# Procyanidin B1

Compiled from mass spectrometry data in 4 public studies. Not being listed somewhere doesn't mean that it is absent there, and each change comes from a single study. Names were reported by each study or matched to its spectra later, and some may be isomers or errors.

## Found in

fruit (Eriobotrya japonica) [1 study]
edible part (Fragaria x ananassa) [1 study]
edible part (Malus domestica) [1 study]
old leaf (Malus domestica) [1 study]
young leaf (Malus domestica) [1 study]
old leaf (Malus domestica x Pyrus communis) [1 study]
young leaf (Malus domestica x Pyrus communis) [1 study]
fruit (Prunus armeniaca) [1 study]
edible part (Prunus persica) [1 study]
old leaf (Pyrus communis) [1 study]
young leaf (Pyrus communis) [1 study]